== Caenorhabditis elegans CELE_Y57A10A.27 (Armadillo repeat-containing protein 4) [Q9U210] ==

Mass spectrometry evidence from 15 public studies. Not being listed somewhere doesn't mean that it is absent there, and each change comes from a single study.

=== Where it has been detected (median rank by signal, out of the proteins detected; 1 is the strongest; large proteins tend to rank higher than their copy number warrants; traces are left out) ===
- gonad	rank 700 of 2500 (1 study)
- young adult	rank 1400 of 5200 (2 studies, 1200 to 1600)
- whole animal	rank 1800 of 5000 (3 studies, 1500 to 2100)
- whole organism	rank 2200 of 4800 (4 studies, 1500 to 3400)
- whole body	rank 2400 of 5100 (3 studies, 1900 to 2400)

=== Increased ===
- tif-1A RNAi vs control RNAi at adult day 12 — whole adult Caenorhabditis elegans worms fed E. coli HT115 — 1.7-fold (n=5)
- ncl-1 RNAi vs control RNAi at adult day 2 — whole adult Caenorhabditis elegans worms fed E. coli HT115 — 1.9-fold (n=5)
- ncl-1 RNAi vs control RNAi at adult day 6 — whole adult Caenorhabditis elegans worms fed E. coli HT115 — 2.4-fold (n=5)
- ncl-1 RNAi vs control RNAi at adult day 12 — whole adult Caenorhabditis elegans worms fed E. coli HT115 — 2.6-fold (n=5)

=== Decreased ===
- day 6 vs day 0, wild type — insoluble protein aggregates from Caenorhabditis elegans — 2.2-fold (n=3)
- day 5 vs day 1 of adulthood, wild type — whole adult C. elegans worms — 2.1-fold (n=4)
- daf-2(e1370) vs wild type, both at day 15 of adulthood — whole adult C. elegans worms — quantified only in WT day 15 (n=4)
- adult day 12 vs adult day 2, both control RNAi — whole adult Caenorhabditis elegans worms fed E. coli HT115 — 2.3-fold (n=5)

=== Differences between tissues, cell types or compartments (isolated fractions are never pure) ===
- gonad vs intestine, single-worm tissue — Caenorhabditis elegans — 12-fold higher (n=6)